# Wdr91 WD repeat-containing protein 91 in Mus musculus

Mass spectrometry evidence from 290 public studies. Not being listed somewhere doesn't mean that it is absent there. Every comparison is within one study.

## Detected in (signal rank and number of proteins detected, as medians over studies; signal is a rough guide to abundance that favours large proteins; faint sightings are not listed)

reticulocytes; no. 640 of 2700 (1 study)
B cells; no. 1400 of 6800 (2 studies, 820 to 2000)
preosteoclasts; no. 1300 of 5600 (1 study)
dorsal root ganglion macrophages; no. 770 of 1900 (1 study)
MIN6 cells; no. 1600 of 8300 (1 study)
BV-2 cells; no. 1500 of 6000 (5 studies, 1200 to 3800)
Hoxb8-derived macrophages; no. 1400 of 5100 (2 studies, 1100 to 1800)
podocytes; no. 1900 of 7400 (1 study)
liver sinusoidal endothelial cells; no. 1800 of 6500 (1 study)
mast cells; no. 1900 of 6600 (1 study)
bone marrow-derived macrophages; no. 1700 of 5100 (11 studies, middle half 1300 to 2000)
cultured microglia; no. 2000 of 7000 (1 study)
immortalized bone marrow-derived macrophages; no. 1600 of 4400 (5 studies, 1100 to 2900)
mini-oocytes; no. 1900 of 6000 (1 study)
immortalized macrophages; no. 1700 of 4900 (1 study)
macrophages; no. 1800 of 5500 (2 studies, 1700 to 1900)
type II pneumocytes; no. 990 of 1600 (1 study)
glomeruli; no. 2400 of 9700 (1 study)
brain endothelial cells; no. 2100 of 7200 (1 study)
kidney tubules; no. 2000 of 6100 (2 studies, 1900 to 2000)
spermatocytes; no. 2100 of 7000 (1 study)
IMG microglial cells; no. 2300 of 7700 (2 studies, 2000 to 2600)
thalamus; no. 2400 of 8800 (1 study)
E0771 cells; no. 2000 of 6000 (1 study)
lung fibroblasts; no. 2200 of 7100 (1 study)
peritoneal mast cells; no. 1900 of 4700 (1 study)
spleen B cells; no. 2100 of 5900 (2 studies, 2000 to 2200)
osteoclasts; no. 1600 of 3400 (1 study)
hippocampal neurons; no. 2400 of 7300 (2 studies, 1900 to 3000)
bone marrow-derived macrophages (Mus musculus with Mycobacterium avium); no. 1300 of 2100 (1 study)
MutuDC cells; no. 2400 of 6400 (1 study)
bone marrow; no. 2600 of 7600 (2 studies, 2200 to 3000)
activated B cells; no. 2600 of 7800 (2 studies, 2200 to 3100)
spleen; no. 2500 of 7000 (10 studies, middle half 2300 to 3000)
dentate gyrus; no. 2100 of 4700 (1 study)
muscle stem cells; no. 2300 of 5900 (2 studies, 1600 to 3100)
blastocyst; no. 2200 of 5200 (2 studies, 1800 to 2600)
liver endothelial cells; no. 2000 of 4100 (1 study)
gonadal white adipocytes; no. 2700 of 7600 (1 study)
B16 cells; no. 2400 of 5600 (1 study)
Th2 cells; no. 2700 of 7200 (2 studies, 2600 to 2900)
RAW264.7 cells; no. 2300 of 5100 (4 studies, 1700 to 2600)
bone marrow-derived dendritic cells; no. 1700 of 2600 (1 study)
bone marrow inflammatory monocytes; no. 2700 of 6700 (1 study)
bone marrow-derived dendritic cells (Mus musculus with Murine coronavirus); no. 1700 of 2600 (1 study)
spinal cord macrophages; no. 3000 of 8400 (1 study)
Hepa 1-6 cells; no. 2900 of 7800 (1 study)
nucleus accumbens; no. 2500 of 5400 (1 study)
neuroblastoma tumor; no. 3100 of 8200 (2 studies, 1300 to 4800)
striatum; no. 2900 of 7200 (4 studies, 2300 to 5100)
MH22a cells; no. 2700 of 6300 (1 study)
astrocytes; no. 2800 of 6400 (2 studies, 2400 to 3200)
forebrain; no. 3000 of 7600 (1 study)
lung; no. 2900 of 6800 (10 studies, middle half 2400 to 3500)
AML cells; no. 2700 of 5600 (1 study)
thoracic aorta; no. 3200 of 7900 (1 study)
lineage-negative bone marrow cells; no. 2300 of 4000 (1 study)
cortical neurons; no. 3000 of 6900 (3 studies, 3000 to 4000)
full-grown oocytes; no. 2400 of 4200 (1 study)
kidney; no. 2800 of 6000 (13 studies, middle half 2700 to 3400)
midbrain; no. 2600 of 5100 (1 study)
spermatogonia; no. 2800 of 5900 (2 studies, 2100 to 3600)
nucleus pulposus; no. 2400 of 4300 (1 study)
B16-F10 cells; no. 3200 of 7400 (1 study)
hippocampus; no. 2700 of 5500 (17 studies, middle half 2400 to 3200)
hypothalamus; no. 3100 of 7100 (3 studies, 2700 to 3800)
alveolar macrophages; no. 2400 of 4000 (1 study)
splenic red pulp macrophages; no. 3000 of 6400 (1 study)
LLC cells; no. 2800 of 5500 (1 study)
embryo head; no. 3200 of 7400 (1 study)
marginal zone B cells; no. 2600 of 4900 (1 study)
splenic marginal zone B cells; no. 2700 of 4900 (1 study)
cancer-associated fibroblasts; no. 2800 of 5500 (1 study)
J774A.1 cells; no. 2900 of 5900 (1 study)
CD4+ T cells; no. 3200 of 7100 (5 studies, 2900 to 5100)
liver; no. 2900 of 5700 (41 studies, middle half 2500 to 3300)
primary neurons; no. 3700 of 9200 (1 study)
ML-1 cells; no. 3200 of 7000 (1 study)
retina; no. 3300 of 7300 (3 studies, 2800 to 4300)
induced regulatory T cells; no. 2400 of 3800 (1 study)
brain; no. 3200 of 6600 (21 studies, middle half 2900 to 3600)
microglia; no. 3000 of 6000 (7 studies, 900 to 4400)
skin fibroblasts; no. 2800 of 5400 (1 study)
gonadal adipose tissue; no. 3100 of 6400 (1 study)
liver-recruited macrophages; no. 2700 of 4600 (1 study)
cerebral cortex; no. 3200 of 6700 (6 studies, 2600 to 4200)
peritoneal exudate cells; no. 2700 of 4700 (1 study)
N9 microglia; no. 3100 of 6300 (1 study)
lymph node T cells; no. 3300 of 7000 (1 study)
NIH-3T3 cells; no. 3100 of 6200 (2 studies, 2200 to 4100)
peritoneal macrophages; no. 3300 of 6800 (1 study)
hepatocytes; no. 3600 of 7600 (3 studies, 2000 to 4200)
BMA3.1A7 cells; no. 3100 of 5500 (1 study)
ovary; no. 3500 of 6900 (2 studies, 2400 to 4600)
quadriceps muscle; no. 2700 of 4000 (1 study)
thymus; no. 3800 of 7900 (2 studies)
kidney glomerulus; no. 4000 of 8800 (1 study)
adipose tissue; no. 3400 of 6500 (1 study)
activated CD4+ T cells; no. 3000 of 4800 (1 study)
spinal cord stem cell cultures; no. 3000 of 4900 (1 study)
lung tumor; no. 3200 of 5500 (1 study)
epididymal white adipose tissue; no. 3600 of 6700 (2 studies, 3300 to 3800)
subcutaneous white adipose tissue; no. 3400 of 6100 (3 studies, 2900 to 3700)
MEF cells; no. 3200 of 5100 (1 study)
cerebellum; no. 3700 of 6800 (2 studies, 3600 to 3800)
CD8+ T cells; no. 3700 of 6900 (7 studies, 2300 to 5400)
bone marrow pro/pre-B cells; no. 2900 of 4200 (1 study)
cultured hippocampal neurons; no. 3000 of 4400 (1 study)
naive CD4+ T cells; no. 3000 of 4500 (1 study)
pancreatic islets; no. 3900 of 7200 (4 studies, 2700 to 4200)
prefrontal cortex; no. 3700 of 6300 (2 studies, 3000 to 4300)
hepatoma cells; no. 4300 of 8600 (1 study)
neocortex; no. 3300 of 5100 (1 study)
cortical neurons (Mus musculus with West Nile virus); no. 3200 of 4800 (1 study)
Neuro-2a cells; no. 4000 of 7200 (2 studies, 3300 to 4600)
blood progenitor cells; no. 4300 of 8300 (1 study)
sciatic nerve; no. 4000 of 7000 (3 studies, 3400 to 4300)
CGR8 cells; no. 3700 of 6000 (1 study)
primary myoblasts; no. 3700 of 6000 (1 study)
femur; no. 3700 of 6200 (1 study)
activated splenocytes; no. 3400 of 5000 (1 study)
T cells; no. 4000 of 6800 (2 studies, 3900 to 4100)
paw skin; no. 4100 of 6900 (2 studies, 3200 to 5000)
forearm bone; no. 4000 of 6400 (1 study)
visceral adipose tissue; no. 4700 of 8700 (1 study)
fibroblasts; no. 4500 of 7900 (1 study)
embryonic fibroblasts; no. 4300 of 7300 (8 studies, middle half 3300 to 4700)
colon; no. 4700 of 8700 (2 studies, 4500 to 5000)
glomerulus; no. 4000 of 6300 (3 studies, 3100 to 4300)
pelvis; no. 4000 of 6100 (1 study)
cytotoxic T cells; no. 4200 of 6800 (2 studies)
dorsal root ganglion; no. 4600 of 7900 (3 studies, 3600 to 4700)
subcutaneous adipose tissue; no. 4900 of 8700 (1 study)
embryonic stem cells; no. 4500 of 7200 (3 studies, 2400 to 4900)
brown adipose tissue; no. 4100 of 6100 (3 studies, 2400 to 4800)
hematopoietic progenitor cells; no. 4600 of 6600 (1 study)
round spermatids; no. 4800 of 7000 (1 study)
stomach; no. 5000 of 7700 (3 studies, 4000 to 5300)
testis; no. 5400 of 8400 (3 studies, 3200 to 5900)
large intestine; no. 5000 of 7300 (1 study)
somites; no. 5200 of 7500 (1 study)
anterior presomitic mesoderm; no. 5200 of 7500 (1 study)

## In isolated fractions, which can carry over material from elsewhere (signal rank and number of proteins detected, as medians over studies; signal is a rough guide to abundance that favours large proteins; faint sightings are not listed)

RAW264.7 cells, phagosomes; no. 450 of 2800 (1 study)
bone marrow-derived macrophages, phagosomes; no. 490 of 2100 (1 study)
bone marrow-derived dendritic cells, phagosomes; no. 650 of 2300 (1 study)
mesothelial cells, cytosol; no. 1000 of 4200 (1 study)
cerebral cortex, synaptoneurosomes; no. 2100 of 8600 (1 study)

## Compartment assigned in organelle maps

cytoplasm (UniProt gives early endosome membrane and late endosome membrane); liver

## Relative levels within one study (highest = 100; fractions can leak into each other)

blastocyst 100, morula 69, 8-cell embryo 60, 4-cell embryo 37, down to late 2-cell embryo 36
BV-2 cells 100, cultured microglia 56, microglia 8
bone marrow 100, lung 96, spleen 96, brain 79, down to large intestine 27
fractions of neural stem cells: cytosol 100, whole 71, nucleus 42

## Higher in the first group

primary B cells from mouse lymph nodes, activated in culture | rapamycin vs no rapamycin, both with anti-IgM + anti-CD40 + IL-4 | 1.6-fold (n=3)
primary B cells from mouse lymph nodes | MYCi361 vs untreated, both activated | 1.6-fold (n=3)
brown adipose tissue of mice | Emc3 knockout vs floxed control | 2-fold (n=3)
epididymal visceral white adipose tissue of mice | 8 weeks high-fat diet vs 8 weeks regular chow | 6.3-fold (n=5)
epididymal visceral white adipose tissue of mice | 4 weeks high-fat diet then 4 weeks chow vs 8 weeks regular chow | 2-fold (n=5)
medium conditioned for 24 h by gonadal white adipose tissue adipocytes from high-fat-diet-fed mice | medium from Atg7 knockout adipocytes vs medium from wild type adipocytes, both on high-fat diet | 2.1-fold (n=4)
liver of C57BL/6J mice | 4 weeks vs 1 week of age | 1.5-fold (n=10)
livers of adult female mice after 24 h fasting | hepatocyte Tsc1 knockout vs wild type | 1.4-fold (n=4)
cytoplasmic fraction of livers from 3-month-old C57BL/6 mice | hepatocyte-specific Atg7 knockout vs control | 1.7-fold
quiescent primary lung fibroblasts from mice, grown to confluence in culture | 32 °C vs 37 °C, both in 350 mOsm/l medium | 1.4-fold (n=2)
oocyte-like cells (mini-oocytes) induced in culture from mouse embryonic stem cells vs fully grown oocytes collected from ovaries of mice | 4F mini-oocytes (day 21) vs in vivo fully grown oocytes | 2.2-fold (n=3)
oocyte-like cells (mini-oocytes) induced in culture from mouse embryonic stem cells vs fully grown oocytes collected from ovaries of mice | 8F mini-oocytes (day 21) vs in vivo fully grown oocytes | 1.8-fold (n=3)
pancreatic islets of female mice | beta-cell Vps41 knockout vs floxed control | 1.5-fold (n=3)
sorted male germ cells from mouse testis | round spermatids vs late diplotene spermatocytes | 4.3-fold (n=3)
in vitro cultured undifferentiated spermatogonia from mouse testis | retinoic acid (36 h) vs untreated | 1.6-fold (n=3)

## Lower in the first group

primary B cells from mouse lymph nodes, activated in culture | LPS + IL-4 stimulation vs naive | 2.1-fold (n=3)
primary B cells from mouse lymph nodes | activated vs naive | 2.2-fold (n=3)
CD19+ B cells sorted from lymph nodes of adult C57BL/6 mice | LPS and IL-4 (24 h) vs naive | 2.1-fold (n=3)
B cells purified from lymph nodes of adult C57BL/6 mice | anti-CD40 + IL-4 (40 h) vs naive | 2.5-fold (n=3)
B cells purified from lymph nodes of adult C57BL/6 mice | anti-IgM (40 h) vs naive | 3.2-fold (n=3)
B cells purified from lymph nodes of adult C57BL/6 mice | anti-IgM + anti-CD40 (40 h) vs naive | 3.6-fold (n=3)
B cells purified from lymph nodes of adult C57BL/6 mice | anti-IgM + anti-CD40 + IL-4 (40 h) vs naive | 3.2-fold (n=3)
B cells purified from lymph nodes of adult C57BL/6 mice | anti-IgM + IL-4 (40 h) vs naive | 2.9-fold (n=3)
CD8+ T cells from wild-type mice | CD3/CD28 stimulation for 48 h vs not stimulated, Foxk1 knockout | 2-fold (n=4)
EpCAM+ colonic epithelial cells sorted from distal colon of C57BL/6 mice | wild-type C. rodentium-attached cells (6 dpi) vs uninfected | 2.9-fold (n=3)
EpCAM+ colonic epithelial cells sorted from distal colon of C57BL/6 mice | CRM12 C. rodentium-attached cells (6 dpi) vs uninfected | 2.2-fold (n=3)
EpCAM+ colonic epithelial cells sorted from distal colon of C57BL/6 mice | C. rodentium-attached vs non-attached cells, wild-type infection at 6 dpi | 1.4-fold (n=3)
EpCAM+ colonic epithelial cells sorted from distal colon of C57BL/6 mice | C. rodentium-attached vs non-attached cells, CRM12 infection at 6 dpi | 1.4-fold (n=3)
mouse embryonic fibroblasts and early iPSC colonies during reprogramming with Yamanaka factors | CYLD-deficient vs wild-type, day 3 of reprogramming | 1.6-fold (n=3)
mouse embryonic fibroblasts and early iPSC colonies during reprogramming with Yamanaka factors | CYLD-deficient vs wild-type, day 4 of reprogramming | 1.7-fold (n=3)
mouse embryonic stem cells (E14TG2a) differentiated towards epiblast-like cells | 24 h of epiblast-like cell induction vs untreated | 1.7-fold (n=4)
mouse embryonic stem cells (E14TG2a) differentiated towards epiblast-like cells | 48 h of epiblast-like cell induction vs untreated | 2.2-fold (n=4)
mouse embryonic stem cells (E14TG2a) differentiated towards epiblast-like cells | 72 h of epiblast-like cell induction vs untreated | 1.9-fold (n=4)
mouse E14Tg2a embryonic stem cells | serum/LIF steady state vs 2iL ground state | 2.4-fold (n=3)
mouse E14Tg2a embryonic stem cells | 2iL to serum/LIF for 3 days vs 2iL | 1.8-fold (n=3)
mouse Hepa1-6 hepatoma cells | 6-AN/Cys@ZIF-8 (24 h) vs untreated | 1.7-fold (n=4)
intestinal epithelial cells isolated from the colon of mice | wild-type Citrobacter rodentium infection vs uninfected | 1.5-fold (n=2)
mitochondria isolated from liver of adult C3H/HeJ mice | DEN-induced tumor vs saline-treated liver | 2.2-fold (n=8)
mitochondria isolated from liver of adult C3H/HeJ mice | DEN-induced tumor vs nontumor tissue of DEN-treated mice | 2.4-fold (n=9)
mouse MBEC4 brain microvascular endothelial cells | low arginine vs normal arginine medium, both with DMSO | 1.6-fold (n=3)
mouse embryonic fibroblast (MEF) cells | osmotic stress (sucrose 450 mosm/L, 24 h) vs control medium, both mock transfected | 1.7-fold (n=5)
mouse embryonic fibroblast (MEF) cells | osmotic stress (sucrose 450 mosm/L, 24 h) vs control medium, both Bpgm knockdown | 1.6-fold (n=5)
oocytes isolated from mouse ovaries | postnatal day 15 vs day 10 | 4.4-fold (n=6)
phagosomes isolated from RAW264.7 mouse macrophages | IFN-γ activation vs resting | 2.3-fold (n=3)
sorted blood reticulocytes of mice | Ube2h conditional knockout (Vav1-Cre) vs wild type | 1.5-fold (n=3)
sorted blood reticulocytes of mice | Maea conditional knockout (Vav1-Cre) vs wild type | 1.5-fold (n=2)
sorted male germ cells from mouse testis | zygotene vs leptotene spermatocytes | 1.7-fold (n=3)

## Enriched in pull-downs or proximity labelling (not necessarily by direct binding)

streptavidin pull-downs from L3-L5 dorsal root ganglia of adult mice fed biotin water | Advillin-Cre TurboID vs Cre-negative control, both given biotin water | 5.4-fold (n=8)
anti-HA pull-downs from immortalized mouse embryonic fibroblasts | LysoTag lysosome IP vs mock IP, wild-type VPS35 | 19-fold (n=6)
anti-HA pull-downs from immortalized mouse embryonic fibroblasts | LysoTag lysosome IP vs mock IP, VPS35 D620N | 41-fold (n=6)
anti-HA pull-downs from homozygous VPS35 D620N knock-in mouse embryonic fibroblasts | LysoTag lysosome IP vs mock IP | 15-fold (n=6)
anti-HA lysosome immunoprecipitates from mouse Neuro-2a neuroblastoma cells | TMEM192-3xHA anti-HA LysoIP vs untagged background, cells without human APOE | 13-fold (n=3)
anti-HA lysosome immunoprecipitates from mouse Neuro-2a neuroblastoma cells | TMEM192-3xHA anti-HA LysoIP vs untagged background, cells expressing human APOE3 | 23-fold (n=3)
anti-HA lysosome immunoprecipitates from mouse Neuro-2a neuroblastoma cells | TMEM192-3xHA anti-HA LysoIP vs untagged background, cells expressing human APOE4 | 64-fold (n=3)

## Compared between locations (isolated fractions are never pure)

Mus musculus | kidney vs brain | 1.3-fold higher (n=2)
mouse neural stem cells | nucleus vs cytosol | 2.4-fold lower (n=4)

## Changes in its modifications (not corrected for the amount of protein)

S255 phosphorylation (Q7TMQ7): mouse Ba/F3 pro-B cells expressing JAK2 | JAK2 V617F vs wild-type JAK2, both untreated | quantified only in V617F untreated (n=4)
S255 phosphorylation (Q7TMQ7): ULK1/ULK2 double knockout mouse embryonic fibroblasts | HBSS starvation (1 h) vs fed DMEM, in ULK1-re-expressing cells | 1.8-fold lower (n=5)
S257 phosphorylation (Q7TMQ7): mouse 3T3-L1 adipocytes differentiated in culture | insulin (100 nM, 10 min) vs no insulin, in control cells | 3.3-fold higher (n=6)
S257 phosphorylation (Q7TMQ7): mouse 3T3-L1 adipocytes differentiated in culture | insulin (100 nM, 10 min) vs no insulin, in chronic insulin-treated cells | 3.6-fold higher (n=4)
S257 phosphorylation (Q7TMQ7): mouse 3T3-L1 adipocytes differentiated in culture | insulin (100 nM, 10 min) vs no insulin, in dexamethasone-treated cells | 4-fold higher (n=4)
S257 phosphorylation (Q7TMQ7): mouse 3T3-L1 adipocytes differentiated in culture | insulin (100 nM, 10 min) vs no insulin, in TNF-treated cells | 4-fold higher (n=4); this study has 5 more such comparisons
S257 phosphorylation (Q7TMQ7): Erk1-knockout, Erk2-null mouse embryonic stem cells expressing analogue-sensitive Erk2 Q103A and inducible cRAF-ErT2 | 4OHT induction of cRAF-ErT2 (2 h) vs non-induced, both with DMSO | 1.4-fold lower (n=3)
S257 phosphorylation (Q7TMQ7): quiescent primary lung fibroblasts from mice, grown to confluence in culture | 450 mOsm/l medium vs 350 mOsm/l control, both at 37 °C | 1.4-fold higher (n=2)
S294 phosphorylation (Q7TMQ7): isolated pancreatic islets of mice | norepinephrine (30 min) vs untreated | 1.4-fold lower (n=3)